**RAB11B, member RAS oncogene family, a (rab11ba) in Danio rerio**

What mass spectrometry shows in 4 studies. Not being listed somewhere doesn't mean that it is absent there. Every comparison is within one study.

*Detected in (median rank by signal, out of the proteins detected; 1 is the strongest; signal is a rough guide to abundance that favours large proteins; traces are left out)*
• larval trunk [rank 410 of 5700 (1 study)]
• atrium [rank 440 of 5300 (1 study)]
• ventricle [rank 520 of 5000 (1 study)]
• eye [rank 390 of 2700 (1 study)]
• heart atrium [rank 370 of 830 (1 study)]